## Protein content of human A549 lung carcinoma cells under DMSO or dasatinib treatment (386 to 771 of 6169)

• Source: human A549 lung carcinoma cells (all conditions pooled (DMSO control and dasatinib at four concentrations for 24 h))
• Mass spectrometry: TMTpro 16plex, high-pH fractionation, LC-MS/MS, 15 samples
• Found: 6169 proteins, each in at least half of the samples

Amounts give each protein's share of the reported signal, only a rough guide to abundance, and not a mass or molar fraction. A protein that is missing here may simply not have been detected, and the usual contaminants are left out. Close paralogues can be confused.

Signal transducer and activator of transcription 1-alpha/beta (STAT1): 0.055%; Cysteine-rich protein 1 (CRIP1): 0.055%; Ras-related protein Rab-1A (RAB1A): 0.055%; RuvB-like 1 (RUVBL1): 0.054%; Asparagine synthetase [glutamine-hydrolyzing] (ASNS): 0.054%; Ras-related protein Rab-11B (RAB11B/RAB11A): 0.054%; Proteasome subunit alpha type-7 (PSMA7): 0.054%; Junction plakoglobin (JUP): 0.054%; Actin-related protein 2 (ACTR2): 0.054%; Ribonuclease inhibitor (RNH1): 0.054%; Adipocyte plasma membrane-associated protein (APMAP): 0.054%; Large ribosomal subunit protein eL43 (RPL37A): 0.054%; Splicing factor 3B subunit 2 (SF3B2): 0.054%; Adenosine 5'-monophosphoramidase HINT1 (HINT1): 0.053%.
S-adenosylmethionine synthase isoform type-2 (MAT2A): 0.053%; Transmembrane emp24 domain-containing protein 10 (TMED10): 0.053%; Apoptosis-inducing factor 1, mitochondrial (AIFM1): 0.053%; Mitochondrial import receptor subunit TOM70 (TOMM70): 0.053%; ATP synthase peripheral stalk subunit d, mitochondrial (ATP5PD): 0.053%; Dolichyl-diphosphooligosaccharide--protein glycosyltransferase 48 kDa subunit (DDOST): 0.053%; 26S proteasome non-ATPase regulatory subunit 3 (PSMD3): 0.053%; Quinone oxidoreductase PIG3 (TP53I3): 0.052%; Leucine-rich repeat-containing protein 59 (LRRC59): 0.052%; Putative heat shock protein HSP 90-beta 2 (HSP90AB2P): 0.052%; Thyroid hormone receptor-associated protein 3 (THRAP3): 0.052%; GMP synthase [glutamine-hydrolyzing] (GMPS): 0.052%; Enoyl-CoA hydratase, mitochondrial (ECHS1): 0.052%; Hexokinase-1 (HK1): 0.052%.
ATP synthase F(0) complex subunit C1, mitochondrial (ATP5MC1): 0.051%; Very long-chain specific acyl-CoA dehydrogenase, mitochondrial (ACADVL): 0.051%; AP-2 complex subunit alpha-1 (AP2A1): 0.051%; Glutamine--tRNA ligase (QARS1): 0.051%; Proteasome subunit alpha type-5 (PSMA5): 0.051%; Catenin alpha-1 (CTNNA1): 0.051%; Small ribosomal subunit protein eS12 (RPS12): 0.051%; Clathrin light chain A (CLTA): 0.051%; Heterogeneous nuclear ribonucleoprotein H (HNRNPH1): 0.051%; Serine/arginine-rich splicing factor 1 (SRSF1): 0.05%; DNA topoisomerase 1 (TOP1): 0.05%; eIF5-mimic protein 2 (BZW1): 0.05%; Structural maintenance of chromosomes protein 4 (SMC4): 0.05%; PDZ and LIM domain protein 5 (PDLIM5): 0.05%.
Tight junction protein 1 (TJP1): 0.05%; CD44 antigen (CD44): 0.05%; DNA topoisomerase 2-alpha (TOP2A): 0.05%; Large ribosomal subunit protein eL18 (RPL18): 0.05%; Heterogeneous nuclear ribonucleoprotein D-like (HNRNPDL): 0.05%; DNA replication licensing factor MCM2 (MCM2): 0.05%; DNA replication licensing factor MCM4 (MCM4): 0.05%; Anamorsin (CIAPIN1): 0.049%; Glutamine--fructose-6-phosphate aminotransferase [isomerizing] 1 (GFPT1): 0.049%; Probable ATP-dependent RNA helicase DDX23 (DDX23): 0.049%; 5'-3' exoribonuclease 2 (XRN2): 0.049%; Tropomyosin alpha-4 chain (TPM4): 0.049%; Annexin A6 (ANXA6): 0.049%; Ubiquitin carboxyl-terminal hydrolase 5 (USP5): 0.049%.
Proteasome subunit beta type-5 (PSMB5): 0.049%; Elongation factor 1-beta (EEF1B2): 0.048%; RRP12-like protein (RRP12): 0.048%; Delta-1-pyrroline-5-carboxylate synthase (ALDH18A1): 0.048%; Proteasome subunit alpha type-6 (PSMA6): 0.048%; Glutamate dehydrogenase 1, mitochondrial (GLUD1): 0.048%; Heterogeneous nuclear ribonucleoprotein U-like protein 2 (HNRNPUL2): 0.048%; Heat shock protein 75 kDa, mitochondrial (TRAP1): 0.048%; Protein disulfide-isomerase A6 (PDIA6): 0.048%; Coatomer subunit delta (ARCN1): 0.048%; Cytochrome b-c1 complex subunit 1, mitochondrial (UQCRC1): 0.048%; Lamina-associated polypeptide 2, isoform alpha (TMPO): 0.048%; Annexin A3 (ANXA3): 0.048%; Dipeptidyl peptidase 3 (DPP3): 0.048%.
26S proteasome regulatory subunit 6A (PSMC3): 0.048%; Aminopeptidase B (RNPEP): 0.048%; Cell cycle and apoptosis regulator protein 2 (CCAR2): 0.048%; Tropomyosin alpha-3 chain (TPM3): 0.048%; SUMO-conjugating enzyme UBC9 (UBE2I): 0.048%; Eukaryotic translation initiation factor 3 subunit L (EIF3L): 0.048%; Large ribosomal subunit protein uL23 (RPL23A): 0.048%; Annexin A11 (ANXA11): 0.048%; Splicing factor U2AF 65 kDa subunit (U2AF2): 0.047%; Platelet-activating factor acetylhydrolase IB subunit beta (PAFAH1B1): 0.047%; ATP-binding cassette sub-family E member 1 (ABCE1): 0.047%; Delta(3,5)-Delta(2,4)-dienoyl-CoA isomerase, mitochondrial (ECH1): 0.047%; Large ribosomal subunit protein eL33 (RPL35A): 0.047%; Sulfide:quinone oxidoreductase, mitochondrial (SQOR): 0.047%.
Tyrosine--tRNA ligase, cytoplasmic (YARS1): 0.047%; DNA mismatch repair protein Msh2 (MSH2): 0.047%; Isoleucine--tRNA ligase, mitochondrial (IARS2): 0.047%; Thioredoxin-dependent peroxide reductase, mitochondrial (PRDX3): 0.047%; Serine--tRNA ligase, cytoplasmic (SARS1): 0.047%; Multidrug resistance-associated protein 1 (ABCC1): 0.046%; NSFL1 cofactor p47 (NSFL1C): 0.046%; Eukaryotic translation initiation factor 3 subunit I (EIF3I): 0.046%; 26S proteasome non-ATPase regulatory subunit 11 (PSMD11): 0.046%; B-cell receptor-associated protein 31 (BCAP31): 0.046%; Bcl-2-associated transcription factor 1 (BCLAF1): 0.046%; Succinate dehydrogenase [ubiquinone] iron-sulfur subunit, mitochondrial (SDHB): 0.046%; Actin-related protein 2/3 complex subunit 1B (ARPC1B): 0.046%; Nucleolar and coiled-body phosphoprotein 1 (NOLC1): 0.045%.
Heterogeneous nuclear ribonucleoprotein U-like protein 1 (HNRNPUL1): 0.045%; 26S proteasome regulatory subunit 7 (PSMC2): 0.045%; Echinoderm microtubule-associated protein-like 4 (EML4): 0.045%; Tubulin-folding cofactor B (TBCB): 0.045%; rRNA 2'-O-methyltransferase fibrillarin (FBL): 0.045%; Calpain-1 catalytic subunit (CAPN1): 0.045%; Liver carboxylesterase 1 (CES1): 0.045%; PDZ and LIM domain protein 1 (PDLIM1): 0.045%; ATP-dependent RNA helicase DHX15 (DHX15): 0.044%; NADPH--cytochrome P450 reductase (POR): 0.044%; Nuclear migration protein nudC (NUDC): 0.044%; Serrate RNA effector molecule homolog (SRRT): 0.044%; Thioredoxin domain-containing protein 5 (TXNDC5): 0.044%; Copine-3 (CPNE3): 0.044%.
Aspartate aminotransferase, mitochondrial (GOT2): 0.044%; Proliferation marker protein Ki-67 (MKI67): 0.044%; CTP synthase 1 (CTPS1): 0.044%; DNA replication licensing factor MCM6 (MCM6): 0.044%; Fatty acid CoA ligase Acsl3 (ACSL3): 0.044%; Presequence protease, mitochondrial (PITRM1): 0.044%; V-type proton ATPase catalytic subunit A (ATP6V1A): 0.044%; Desmoplakin (DSP): 0.043%; Signal transducer and activator of transcription 3 (STAT3): 0.043%; Keratin, type I cytoskeletal 19 (KRT19): 0.043%; Nuclear pore complex protein Nup93 (NUP93): 0.043%; Methionine--tRNA ligase, cytoplasmic (MARS1): 0.043%; Ribosomal L1 domain-containing protein 1 (RSL1D1): 0.043%; Valine--tRNA ligase (VARS1): 0.043%.
Large ribosomal subunit protein uL10 (RPLP0/RPLP0P6): 0.043%; U1 small nuclear ribonucleoprotein 70 kDa (SNRNP70): 0.043%; Structural maintenance of chromosomes protein 1A (SMC1A): 0.043%; Nucleoside diphosphate kinase A (NME1): 0.043%; Polyribonucleotide nucleotidyltransferase 1, mitochondrial (PNPT1): 0.043%; Large ribosomal subunit protein eL13 (RPL13): 0.043%; Eukaryotic translation initiation factor 2 subunit 2 (EIF2S2): 0.043%; Insulin-degrading enzyme (IDE): 0.042%; 26S proteasome non-ATPase regulatory subunit 7 (PSMD7): 0.042%; Alkyldihydroxyacetonephosphate synthase, peroxisomal (AGPS): 0.042%; Ataxin-2-like protein (ATXN2L): 0.042%; Nucleolar transcription factor 1 (UBTF): 0.042%; Small ribosomal subunit protein eS10 (RPS10/RPS10P5): 0.042%; Cold shock domain-containing protein E1 (CSDE1): 0.042%.
Eukaryotic translation initiation factor 4 gamma 2 (EIF4G2): 0.042%; Apoptotic chromatin condensation inducer in the nucleus (ACIN1): 0.042%; Transcription factor A, mitochondrial (TFAM): 0.042%; Cytosol aminopeptidase (LAP3): 0.042%; Tubulin beta-3 chain (TUBB3): 0.042%; Gem-associated protein 5 (GEMIN5): 0.042%; Signal recognition particle subunit SRP68 (SRP68): 0.042%; Flap endonuclease 1 (FEN1): 0.042%; UTP--glucose-1-phosphate uridylyltransferase (UGP2): 0.042%; Pre-mRNA-processing factor 19 (PRPF19): 0.041%; Small ribosomal subunit protein uS14 (RPS29): 0.041%; Perilipin-3 (PLIN3): 0.041%; Cytochrome c oxidase subunit 6C (COX6C): 0.041%; Isocitrate dehydrogenase [NAD] subunit alpha, mitochondrial (IDH3A): 0.041%.
Serpin H1 (SERPINH1): 0.041%; Pre-mRNA-processing factor 40 homolog A (PRPF40A): 0.041%; Ran GTPase-activating protein 1 (RANGAP1): 0.041%; Ras GTPase-activating protein-binding protein 1 (G3BP1): 0.041%; Treacle protein (TCOF1): 0.041%; SUMO-activating enzyme subunit 2 (UBA2): 0.041%; Catechol O-methyltransferase (COMT): 0.041%; SWI/SNF complex subunit SMARCC2 (SMARCC2): 0.04%; Sepiapterin reductase (SPR): 0.04%; DNA replication licensing factor MCM7 (MCM7): 0.04%; EH domain-containing protein 2 (EHD2): 0.04%; Small ribosomal subunit protein eS21 (RPS21): 0.04%; Transformer-2 protein homolog beta (TRA2B): 0.04%; Protein Niban 2 (NIBAN2): 0.04%.
Large ribosomal subunit protein uL22 (RPL17): 0.04%; Structural maintenance of chromosomes protein 3 (SMC3): 0.04%; Protein DEK (DEK): 0.04%; Large ribosomal subunit protein eL32 (RPL32): 0.04%; NADH-ubiquinone oxidoreductase 75 kDa subunit, mitochondrial (NDUFS1): 0.04%; 26S proteasome non-ATPase regulatory subunit 8 (PSMD8): 0.04%; Proteasome subunit alpha type-4 (PSMA4): 0.04%; RNA-binding protein 14 (RBM14): 0.04%; Coatomer subunit gamma-1 (COPG1): 0.04%; E3 ubiquitin-protein ligase UBR4 (UBR4): 0.039%; Superoxide dismutase [Cu-Zn] (SOD1): 0.039%; Hypoxia up-regulated protein 1 (HYOU1): 0.039%; 26S proteasome regulatory subunit 6B (PSMC4): 0.039%; Polyadenylate-binding protein 4 (PABPC4): 0.039%.
Small ribosomal subunit protein eS27 (RPS27): 0.039%; E3 ubiquitin/ISG15 ligase TRIM25 (TRIM25): 0.039%; Cysteine and histidine-rich domain-containing protein 1 (CHORDC1): 0.039%; Heterogeneous nuclear ribonucleoprotein D0 (HNRNPD): 0.039%; Cysteine--tRNA ligase, cytoplasmic (CARS1): 0.039%; Transcription factor BTF3 (BTF3): 0.039%; Glucosidase 2 subunit beta (PRKCSH): 0.039%; Glyoxalase domain-containing protein 4 (GLOD4): 0.039%; Signal recognition particle subunit SRP54 (SRP54): 0.039%; Actin-related protein 2/3 complex subunit 4 (ARPC4): 0.039%; Small ribosomal subunit protein uS8 (RPS15A): 0.039%; SEC23-interacting protein (SEC23IP): 0.038%; DNA repair nuclease/redox regulator APEX1 (APEX1): 0.038%; Large ribosomal subunit protein eL21 (RPL21): 0.038%.
Probable ATP-dependent RNA helicase DDX17 (DDX17): 0.038%; Tyrosine-protein phosphatase non-receptor type 11 (PTPN11): 0.038%; Palladin (PALLD): 0.038%; EH domain-containing protein 1 (EHD1): 0.038%; Large ribosomal subunit protein eL36 (RPL36): 0.038%; RNA-binding protein Raly (RALY): 0.038%; Zinc finger CCCH-type antiviral protein 1 (ZC3HAV1): 0.038%; Glutathione reductase, mitochondrial (GSR): 0.038%; Hepatocyte growth factor-regulated tyrosine kinase substrate (HGS): 0.038%; Septin-2 (SEPTIN2): 0.038%; Lactoylglutathione lyase (GLO1): 0.038%; Heterogeneous nuclear ribonucleoprotein A/B (HNRNPAB): 0.038%; C-Jun-amino-terminal kinase-interacting protein 4 (SPAG9): 0.038%; Protein RRP5 homolog (PDCD11): 0.038%.
Glutaredoxin-3 (GLRX3): 0.038%; Quinone oxidoreductase (CRYZ): 0.038%; Serine/threonine-protein phosphatase 2A catalytic subunit alpha isoform (PPP2CA): 0.037%; Aldehyde dehydrogenase family 3 member A2 (ALDH3A2): 0.037%; Adenylate kinase 2, mitochondrial (AK2): 0.037%; Acyl-coenzyme A thioesterase 1 (ACOT1): 0.037%; Prostaglandin reductase 1 (PTGR1): 0.037%; Caprin-1 (CAPRIN1): 0.037%; 2',3'-cyclic-nucleotide 3'-phosphodiesterase (CNP): 0.037%; Serine/arginine-rich splicing factor 7 (SRSF7): 0.037%; DnaJ homolog subfamily B member 1 (DNAJB1): 0.037%; Tropomyosin alpha-1 chain (TPM1): 0.037%; Microtubule-actin cross-linking factor 1, isoforms 1/2/3/4/5 (MACF1): 0.037%; DNA repair protein RAD50 (RAD50): 0.037%.
Heterochromatin protein 1-binding protein 3 (HP1BP3): 0.037%; Fumarate hydratase, mitochondrial (FH): 0.037%; Carbonyl reductase [NADPH] 3 (CBR3): 0.037%; Histidine--tRNA ligase, cytoplasmic (HARS1): 0.037%; Acetyl-CoA carboxylase 1 (ACACA): 0.037%; Hsp90 co-chaperone Cdc37 (CDC37): 0.037%; Microtubule-associated protein RP/EB family member 1 (MAPRE1): 0.037%; Heat shock protein beta-1 (HSPB1): 0.037%; Large ribosomal subunit protein uL11 (RPL12): 0.037%; Dolichyl-diphosphooligosaccharide--protein glycosyltransferase subunit STT3B (STT3B): 0.037%; Heterogeneous nuclear ribonucleoprotein F (HNRNPF): 0.036%; Large ribosomal subunit protein uL1 (RPL10A): 0.036%; SAP domain-containing ribonucleoprotein (SARNP): 0.036%; Malectin (MLEC): 0.036%.
Poly(U)-binding-splicing factor PUF60 (PUF60): 0.036%; Ornithine aminotransferase, mitochondrial (OAT): 0.036%; Protein SET (SET/SETSIP): 0.036%; LIM and cysteine-rich domains protein 1 (LMCD1): 0.036%; Exosome RNA helicase MTR4 (MTREX): 0.036%; Succinate dehydrogenase [ubiquinone] flavoprotein subunit, mitochondrial (SDHA): 0.036%; Thymidylate kinase (DTYMK): 0.036%; Glycine--tRNA ligase (GARS1): 0.036%; Cytosolic non-specific dipeptidase (CNDP2): 0.036%; Protein phosphatase 1G (PPM1G): 0.036%; Fatty acid-binding protein 5 (FABP5): 0.036%; Contactin-1 (CNTN1): 0.035%; Proto-oncogene tyrosine-protein kinase Src (SRC): 0.035%; RNA-binding protein 28 (RBM28): 0.035%.
Protein kinase C alpha type (PRKCA): 0.035%; Transcription elongation regulator 1 (TCERG1): 0.035%; Nuclear pore complex protein Nup98-Nup96 (NUP98): 0.035%; Procollagen-lysine,2-oxoglutarate 5-dioxygenase 2 (PLOD2): 0.035%; Glutathione synthetase (GSS): 0.035%; Protein arginine N-methyltransferase 1 (PRMT1): 0.035%; Kinase suppressor of Ras 1 (KSR1): 0.035%; YLP motif-containing protein 1 (YLPM1): 0.035%; Charged multivesicular body protein 4b (CHMP4B): 0.035%; Tripartite motif-containing protein 16 (TRIM16): 0.035%; Tropomodulin-3 (TMOD3): 0.035%; Electrogenic aspartate/glutamate antiporter SLC25A13, mitochondrial (SLC25A13): 0.035%; Translationally-controlled tumor protein (TPT1): 0.035%; Golgi apparatus protein 1 (GLG1): 0.035%.
Histone H1.10 (H1-10): 0.035%; Protein RCC2 (RCC2): 0.035%; Aldehyde dehydrogenase, mitochondrial (ALDH2): 0.035%; Tryptophan--tRNA ligase, cytoplasmic (WARS1): 0.034%; 3-hydroxyacyl-CoA dehydrogenase type-2 (HSD17B10): 0.034%; Condensin complex subunit 1 (NCAPD2): 0.034%; Core histone macro-H2A.1 (MACROH2A1): 0.034%; Proteasome subunit alpha type-2 (PSMA2): 0.034%; SAFB-like transcription modulator (SLTM): 0.034%; Nucleosome assembly protein 1-like 4 (NAP1L4): 0.034%; Peroxiredoxin-5, mitochondrial (PRDX5): 0.034%; Myosin regulatory light chain 12A (MYL12A/MYL12B/MYL9): 0.034%; Kinesin light chain 1 (KLC1): 0.034%; S-adenosylhomocysteine hydrolase-like protein 1 (AHCYL1): 0.034%.
Uridine 5'-monophosphate synthase (UMPS): 0.034%; Laminin subunit beta-1 (LAMB1): 0.034%; MICOS complex subunit MIC19 (CHCHD3): 0.034%; Calpain small subunit 1 (CAPNS1): 0.034%; Glycogen phosphorylase, liver form (PYGL): 0.034%; Protein unc-45 homolog A (UNC45A): 0.034%; DNA replication licensing factor MCM5 (MCM5): 0.034%; H/ACA ribonucleoprotein complex subunit DKC1 (DKC1): 0.034%; Putative RNA-binding protein Luc7-like 2 (LUC7L2): 0.033%; Vesicle-fusing ATPase (NSF): 0.033%; Vesicle-associated membrane protein-associated protein A (VAPA): 0.033%; Mitotic interactor and substrate of PLK1 (MISP): 0.033%; Flavin reductase (NADPH) (BLVRB): 0.033%; DnaJ homolog subfamily A member 2 (DNAJA2): 0.033%.
Cation-independent mannose-6-phosphate receptor (IGF2R): 0.033%; Caldesmon (CALD1): 0.033%; Guanine nucleotide-binding protein G(s) subunit alpha isoforms short (GNAS): 0.033%; 182 kDa tankyrase-1-binding protein (TNKS1BP1): 0.033%; Golgin subfamily B member 1 (GOLGB1): 0.033%; Protein ERGIC-53 (LMAN1): 0.033%; Coatomer subunit beta (COPB1): 0.033%; Plasma membrane calcium-transporting ATPase 1 (ATP2B1): 0.033%; Xaa-Pro dipeptidase (PEPD): 0.033%; Acetyl-CoA acetyltransferase, mitochondrial (ACAT1): 0.033%; Phosphomannomutase 2 (PMM2): 0.033%; Hsc70-interacting protein (ST13/ST13P4/ST13P5): 0.033%; Ubiquitin recognition factor in ER-associated degradation protein 1 (UFD1): 0.033%; V-type proton ATPase subunit B, brain isoform (ATP6V1B2): 0.033%.
Electron transfer flavoprotein subunit beta (ETFB): 0.033%; Large ribosomal subunit protein uL29 (RPL35): 0.032%; Ribosome maturation protein SBDS (SBDS): 0.032%; Leukocyte elastase inhibitor (SERPINB1): 0.032%; Rho-associated protein kinase 2 (ROCK2): 0.032%; Structural maintenance of chromosomes protein 2 (SMC2): 0.032%; Large ribosomal subunit protein eL37 (RPL37): 0.032%; Large ribosomal subunit protein uL13 (RPL13A): 0.032%; STE20-like serine/threonine-protein kinase (SLK): 0.032%; Inosine-5'-monophosphate dehydrogenase 2 (IMPDH2): 0.032%; RNA cytidine acetyltransferase (NAT10): 0.032%; Integrin alpha-V (ITGAV): 0.032%; Dynactin subunit 1 (DCTN1): 0.032%; mRNA export factor RAE1 (RAE1): 0.032%.
CUGBP Elav-like family member 1 (CELF1): 0.032%; Mitotic checkpoint protein BUB3 (BUB3): 0.032%; Transcription elongation factor SPT5 (SUPT5H): 0.032%; Importin subunit alpha-3 (KPNA4): 0.032%; Cleavage and polyadenylation specificity factor subunit 5 (NUDT21): 0.032%; Alcohol dehydrogenase class-3 (ADH5): 0.032%; DnaJ homolog subfamily A member 1 (DNAJA1): 0.032%; Cytochrome b-c1 complex subunit 7 (UQCRB): 0.032%; Aspartate aminotransferase, cytoplasmic (GOT1): 0.032%; Actin-related protein 2/3 complex subunit 2 (ARPC2): 0.032%; Rho GDP-dissociation inhibitor 1 (ARHGDIA): 0.032%; Signal recognition particle 14 kDa protein (SRP14): 0.031%; Ribose-phosphate pyrophosphokinase 1 (PRPS1): 0.031%; Endoplasmic reticulum resident protein 44 (ERP44): 0.031%.
AP-2 complex subunit mu (AP2M1): 0.031%; ATP-dependent DNA helicase Q1 (RECQL): 0.031%; Casein kinase II subunit alpha (CSNK2A1/CSNK2A3): 0.031%; Ubiquitin-conjugating enzyme E2 variant 2 (UBE2V2): 0.031%; Interleukin enhancer-binding factor 2 (ILF2): 0.031%; Prostaglandin E synthase 3 (PTGES3): 0.031%; Protein flightless-1 homolog (FLII): 0.031%; Probable ATP-dependent RNA helicase DDX6 (DDX6): 0.031%; Importin subunit alpha-1 (KPNA2): 0.031%; Annexin A7 (ANXA7): 0.031%; Eukaryotic translation initiation factor 3 subunit F (EIF3F): 0.031%; CCHC-type zinc finger nucleic acid binding protein (CNBP): 0.031%; U2 snRNP-associated SURP motif-containing protein (U2SURP): 0.031%; Tyrosine-protein kinase BAZ1B (BAZ1B): 0.031%.
Prefoldin subunit 2 (PFDN2): 0.031%; Histone-binding protein RBBP7 (RBBP7): 0.03%; Synaptic vesicle membrane protein VAT-1 homolog (VAT1): 0.03%; GTP-binding protein 4 (GTPBP4): 0.03%; FAS-associated factor 2 (FAF2): 0.03%; Acidic leucine-rich nuclear phosphoprotein 32 family member B (ANP32B): 0.03%; Anterior gradient protein 2 homolog (AGR2): 0.03%; Pescadillo homolog (PES1): 0.03%; Glycylpeptide N-tetradecanoyltransferase 1 (NMT1): 0.03%; Sorting nexin-1 (SNX1): 0.03%; Sulfiredoxin-1 (SRXN1): 0.03%; Large ribosomal subunit protein eL34 (RPL34): 0.03%; ATP-dependent RNA helicase DDX24 (DDX24): 0.03%; Actin, alpha cardiac muscle 1 (ACTC1/ACTA1/ACTA2/…): 0.03%.
DnaJ homolog subfamily C member 7 (DNAJC7): 0.03%; Omega-amidase NIT2 (NIT2): 0.03%; ELAV-like protein 1 (ELAVL1): 0.03%; Peptidyl-prolyl cis-trans isomerase FKBP1A (FKBP1A): 0.03%; Galectin-3 (LGALS3): 0.03%; CAP-Gly domain-containing linker protein 1 (CLIP1): 0.03%; Aminoacyl tRNA synthase complex-interacting multifunctional protein 1 (AIMP1): 0.03%; RNA-binding protein 39 (RBM39): 0.03%; Bifunctional methylenetetrahydrofolate dehydrogenase/cyclohydrolase, mitochondrial (MTHFD2): 0.029%; Host cell factor 1 (HCFC1): 0.029%; Deoxyuridine 5'-triphosphate nucleotidohydrolase, mitochondrial (DUT): 0.029%; CD59 glycoprotein (CD59): 0.029%; Eukaryotic translation initiation factor 2A (EIF2A): 0.029%; Prothymosin alpha (PTMA): 0.029%.
Actin-related protein 2/3 complex subunit 3 (ARPC3): 0.029%; Aldo-keto reductase family 1 member A1 (AKR1A1): 0.029%; Alpha-centractin (ACTR1A): 0.029%; ATP synthase peripheral stalk subunit OSCP, mitochondrial (ATP5PO): 0.029%; SH3 domain-containing kinase-binding protein 1 (SH3KBP1): 0.029%; Cofilin-2 (CFL2): 0.029%; Protein kinase C and casein kinase substrate in neurons protein 2 (PACSIN2): 0.029%; 26S proteasome non-ATPase regulatory subunit 12 (PSMD12): 0.029%.